ak2, Adenylate kinase 2, mitochondrial in Xenopus tropicalis

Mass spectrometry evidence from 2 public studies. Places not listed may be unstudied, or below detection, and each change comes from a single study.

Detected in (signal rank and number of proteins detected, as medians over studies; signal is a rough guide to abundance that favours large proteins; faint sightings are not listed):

  embryo; no. 180 of 1900 (1 study)
  toe tip with claw; no. 510 of 2100 (1 study)
  toe tip; no. 540 of 2300 (1 study)
  back skin; no. 660 of 2100 (1 study)